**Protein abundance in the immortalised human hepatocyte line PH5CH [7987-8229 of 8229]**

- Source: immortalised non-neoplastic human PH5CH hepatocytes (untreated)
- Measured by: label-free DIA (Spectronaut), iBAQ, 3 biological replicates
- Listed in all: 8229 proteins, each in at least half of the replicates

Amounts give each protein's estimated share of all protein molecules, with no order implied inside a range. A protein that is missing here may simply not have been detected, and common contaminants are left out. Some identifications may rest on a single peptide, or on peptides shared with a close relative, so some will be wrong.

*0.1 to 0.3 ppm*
Gene	Protein name
DNAH3	Dynein axonemal heavy chain 3
DNAJB5	DnaJ homolog subfamily B member 5
FAS	Tumor necrosis factor receptor superfamily member 6
FCGBP	IgGFc-binding protein
FEZF2	Fez family zinc finger protein 2
ITPR1	Inositol 1,4,5-trisphosphate-gated calcium channel ITPR1
JMJD7	Bifunctional peptidase and (3S)-lysyl hydroxylase JMJD7
L3MBTL3	Lethal(3)malignant brain tumor-like protein 3
LILRA4	Leukocyte immunoglobulin-like receptor subfamily A member 4
MAP3K3	Mitogen-activated protein kinase kinase kinase 3
PCSK9	Proprotein convertase subtilisin/kexin type 9
PLEKHM1	Pleckstrin homology domain-containing family M member 1
POMT1	Protein O-mannosyl-transferase 1
PRICKLE3	Prickle planar cell polarity protein 3
RALGAPA2	Ral GTPase-activating protein subunit alpha-2
RWDD2B	RWD domain-containing protein 2B
SLC66A2	Solute carrier family 66 member 2
SPHKAP	A-kinase anchor protein SPHKAP
USP42	Ubiquitin carboxyl-terminal hydrolase 42
ZNF791	Zinc finger protein 791

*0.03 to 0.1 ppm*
Gene name	Name
ABTB2	Ankyrin repeat and BTB/POZ domain-containing protein 2
ACOT4	Peroxisomal succinyl-coenzyme A thioesterase
ACTN2	Alpha-actinin-2
ADCY2	Adenylate cyclase type 2
ADGRA3	Adhesion G protein-coupled receptor A3
AEN	Apoptosis-enhancing nuclease
AGO4	Protein argonaute-4
ANKRD42	Ankyrin repeat domain-containing protein 42
ARHGAP32	Rho GTPase-activating protein 32
ARHGAP42	Rho GTPase-activating protein 42
ARHGEF6	Rho guanine nucleotide exchange factor 6
ATP7B	Copper-transporting ATPase 2
ATXN7	Ataxin-7
BBS7	BBSome complex member BBS7
BCOR	BCL-6 corepressor
BLTP2	Bridge-like lipid transfer protein family member 2
BRD10	Uncharacterized bromodomain-containing protein 10
BRWD1	Bromodomain and WD repeat-containing protein 1
CAPN15	Calpain-15
CASZ1	Zinc finger protein castor homolog 1
CCSER2	Serine-rich coiled-coil domain-containing protein 2
CDH3	Cadherin-3
CENPL	Centromere protein L
CEP152	Centrosomal protein of 152 kDa
CEP72	Centrosomal protein of 72 kDa
CLCN6	H(+)/Cl(-) exchange transporter 6
CLEC16A	Protein CLEC16A
CNTNAP4	Contactin-associated protein-like 4
CSPP1	Centrosome and spindle pole-associated protein 1
CTNNA3	Catenin alpha-3
CYP4F8	Cytochrome P450 4F8
DDX60L	Probable ATP-dependent RNA helicase DDX60-like
DENND11	DENN domain-containing protein 11
DGKD	Diacylglycerol kinase delta
DLG2	Disks large homolog 2
DMD	Dystrophin
DNAH1	Dynein axonemal heavy chain 1
DNAI3	Dynein axonemal intermediate chain 3
ERCC8	DNA excision repair protein ERCC-8
EVPL	Envoplakin
FAM219B	Protein FAM219B
FBN1	Fibrillin-1
FERRY3	Ferry endosomal RAB5 effector complex subunit 3
FNIP1	Folliculin-interacting protein 1
GCNT1	Beta-1,3-galactosyl-O-glycosyl-glycoprotein beta-1,6-N-acetylglucosaminyltransferase
GFOD1	Glucose-fructose oxidoreductase domain-containing protein 1
GMCL1	Germ cell-less protein-like 1
GNA14	Guanine nucleotide-binding protein subunit alpha-14
GPAM	Glycerol-3-phosphate acyltransferase 1, mitochondrial
GPRASP2	G-protein coupled receptor-associated sorting protein 2
GXYLT2	Glucoside xylosyltransferase 2
HIVEP2	Transcription factor HIVEP2
IDNK	Probable gluconokinase
IFT52	Intraflagellar transport protein 52 homolog
ING3	Inhibitor of growth protein 3
INPP4B	Inositol polyphosphate 4-phosphatase type II
IPMK	Inositol polyphosphate multikinase
KATNAL2	Katanin p60 ATPase-containing subunit A-like 2
KMT2B	Histone-lysine N-methyltransferase 2B
KMT2C	Histone-lysine N-methyltransferase 2C
LAMA2	Laminin subunit alpha-2
LCT	Lactase/phlorizin hydrolase
LIAT1	Protein LIAT1
LRP12	Low-density lipoprotein receptor-related protein 12
LZTS2	Leucine zipper putative tumor suppressor 2
LZTS3	Leucine zipper putative tumor suppressor 3
MATK	Megakaryocyte-associated tyrosine-protein kinase
MLF1	Myeloid leukemia factor 1
MLH3	DNA mismatch repair protein Mlh3
MLLT10	Protein AF-10
MOXD1	DBH-like monooxygenase protein 1
MTCL3	Microtubule cross-linking factor 3
NHSL2	NHS-like protein 2
NIN	Ninein
NOTCH1	Neurogenic locus notch homolog protein 1
NPR3	Atrial natriuretic peptide receptor 3
NYAP2	Neuronal tyrosine-phosphorylated phosphoinositide-3-kinase adapter 2
NYNRIN	Protein NYNRIN
OAZ3	Ornithine decarboxylase antizyme 3
OR4Q2	Olfactory receptor 4Q2
PALD1	Paladin
PANK1	Pantothenate kinase 1
PGGHG	Protein-glucosylgalactosylhydroxylysine glucosidase
PHC1	Polyhomeotic-like protein 1
PHKA1	Phosphorylase b kinase regulatory subunit alpha, skeletal muscle isoform
PIK3AP1	Phosphoinositide 3-kinase adapter protein 1
PLA2G4D	Cytosolic phospholipase A2 delta
PLCL2	Inactive phospholipase C-like protein 2
PLXNB1	Plexin-B1
PPFIA3	Liprin-alpha-3
PPP1R3A	Protein phosphatase 1 regulatory subunit 3A
PPRC1	Peroxisome proliferator-activated receptor gamma coactivator-related protein 1
PRDM2	PR domain zinc finger protein 2
PREX1	Phosphatidylinositol 3,4,5-trisphosphate-dependent Rac exchanger 1 protein
PRKAR2B	cAMP-dependent protein kinase type II-beta regulatory subunit
PRR5L	Proline-rich protein 5-like
PSEN2	Presenilin-2
PTPN21	Tyrosine-protein phosphatase non-receptor type 21
RAD51D	DNA repair protein RAD51 homolog 4
RFX7	DNA-binding protein RFX7
RGPD1	RANBP2-like and GRIP domain-containing protein 1
RGPD5	RANBP2-like and GRIP domain-containing protein 5/6
RTTN	Rotatin
SAGE1	Sarcoma antigen 1
SARG	Specifically androgen-regulated gene protein
SASH1	SAM and SH3 domain-containing protein 1
SCAP	Sterol regulatory element-binding protein cleavage-activating protein
SCAPER	S phase cyclin A-associated protein in the endoplasmic reticulum
SCLT1	Sodium channel and clathrin linker 1
SCML4	Sex comb on midleg-like protein 4
SEMA3E	Semaphorin-3E
SETD1B	Histone-lysine N-methyltransferase SETD1B
SGCB	Beta-sarcoglycan
SH3BP5	SH3 domain-binding protein 5
SIAH2	E3 ubiquitin-protein ligase SIAH2
SLC29A2	Equilibrative nucleoside transporter 2
SLCO4A1	Solute carrier organic anion transporter family member 4A1
SLF1	SMC5-SMC6 complex localization factor protein 1
SMOX	Spermine oxidase
SORCS1	VPS10 domain-containing receptor SorCS1
SPEG	Striated muscle preferentially expressed protein kinase
ST18	Suppression of tumorigenicity 18 protein
SVEP1	Sushi, von Willebrand factor type A, EGF and pentraxin domain-containing protein 1
TAF1L	Transcription initiation factor TFIID subunit 1-like
TBL1Y	F-box-like/WD repeat-containing protein TBL1Y
TCTN2	Tectonic-2
TECPR1	Tectonin beta-propeller repeat-containing protein 1
TEDC2	Tubulin epsilon and delta complex protein 2
TENM1	Teneurin-1
TENM2	Teneurin-2
TMEM94	Transmembrane protein 94
TNXB	Tenascin-X
TOB2	Protein Tob2
TRAF4	TNF receptor-associated factor 4
TRAK2	Trafficking kinesin-binding protein 2
TRIM64C	Tripartite motif-containing protein 64C
TTC7B	Tetratricopeptide repeat protein 7B
TTC8	Tetratricopeptide repeat protein 8
UBTD2	Ubiquitin domain-containing protein 2
ULBP3	UL16-binding protein 3
UNC13C	Protein unc-13 homolog C
USP38	Ubiquitin carboxyl-terminal hydrolase 38
USP43	Ubiquitin carboxyl-terminal hydrolase 43
VWA1	von Willebrand factor A domain-containing protein 1
VWDE	von Willebrand factor D and EGF domain-containing protein
WDSUB1	WD repeat, SAM and U-box domain-containing protein 1
XYLT1	Xylosyltransferase 1
ZBTB38	Zinc finger and BTB domain-containing protein 38
ZBTB4	Zinc finger and BTB domain-containing protein 4
ZFP2	Zinc finger protein ZFP2
ZFPM1	Zinc finger protein ZFPM1
ZNF121	Zinc finger protein 121
ZNF225	Zinc finger protein 225
ZNF462	Zinc finger protein 462
ZNF670	Zinc finger protein 670
ZNF710	Zinc finger protein 710
ZNF746	Zinc finger protein 746
ZNF891	Zinc finger protein 891

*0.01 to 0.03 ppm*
Gene	Protein
ABCC11	ATP-binding cassette sub-family C member 11
ADD2	Beta-adducin
ALMS1	Centrosome-associated protein ALMS1
ALPK2	Alpha-protein kinase 2
ATG9B	Autophagy-related protein 9B
BMPR2	Bone morphogenetic protein receptor type-2
BNIP3	BCL2/adenovirus E1B 19 kDa protein-interacting protein 3
C2CD3	C2 domain-containing protein 3
CARD6	Caspase recruitment domain-containing protein 6
CCDC178	Coiled-coil domain-containing protein 178
CEP63	Centrosomal protein of 63 kDa
CUBN	Cubilin
DCHS2	Protocadherin-23
DOCK2	Dedicator of cytokinesis protein 2
FAT4	Protocadherin Fat 4
FBXO46	F-box only protein 46
KIF3C	Kinesin-like protein KIF3C
LIFR	Leukemia inhibitory factor receptor
LPAR3	Lysophosphatidic acid receptor 3
MINDY4	Probable ubiquitin carboxyl-terminal hydrolase MINDY-4
MUS81	Structure-specific endonuclease subunit MUS81
MYNN	Myoneurin
MYO1G	Unconventional myosin-Ig
NFIL3	Nuclear factor interleukin-3-regulated protein
NPRL2	GATOR1 complex protein NPRL2
PCDHGA5	Protocadherin gamma-A5
PGAP4	GPI-N-acetylgalactosamine transferase PGAP4
PHF20	PHD finger protein 20
PKN3	Serine/threonine-protein kinase N3
PRKCE	Protein kinase C epsilon type
PRKG2	cGMP-dependent protein kinase 2
RAD54L	DNA repair and recombination protein RAD54-like
RBL2	Retinoblastoma-like protein 2
RECK	Reversion-inducing cysteine-rich protein with Kazal motifs
RUBCN	Run domain Beclin-1-interacting and cysteine-rich domain-containing protein
SALL1	Sal-like protein 1
SDCCAG8	Serologically defined colon cancer antigen 8
SPATA31H1	Spermatogenesis-associated protein 31H1
SPMAP2L	Sperm microtubule associated protein 2-like
SPTB	Spectrin beta chain, erythrocytic
SYBU	Syntabulin
TLR5	Toll-like receptor 5
TRIM60	Tripartite motif-containing protein 60
VPS13B	Intermembrane lipid transfer protein VPS13B
VWA3B	von Willebrand factor A domain-containing protein 3B
ZBTB17	Zinc finger and BTB domain-containing protein 17
ZDHHC11	Palmitoyltransferase ZDHHC11
ZDHHC8	Palmitoyltransferase ZDHHC8
ZNF239	Zinc finger protein 239
ZNF654	Zinc finger protein 654

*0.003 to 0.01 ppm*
Symbol	Name
CCDC168	Leucine-rich repeat transmembrane protein CCDC168
DNAH12	Dynein axonemal heavy chain 12
DNAH7	Dynein axonemal heavy chain 7
FAT2	Protocadherin Fat 2
LRRC10	Leucine-rich repeat-containing protein 10
MAP3K9	Mitogen-activated protein kinase kinase kinase 9
VPS13D	Intermembrane lipid transfer protein VPS13D
WDFY4	WD repeat- and FYVE domain-containing protein 4
ZEB1	Zinc finger E-box-binding homeobox 1
ZNF658	Zinc finger protein 658

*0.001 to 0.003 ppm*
Gene	Protein
CASP8AP2	CASP8-associated protein 2
JARID2	Protein Jumonji
LYST	Lysosomal-trafficking regulator
SIPA1L2	Signal-induced proliferation-associated 1-like protein 2
TECTA	Alpha-tectorin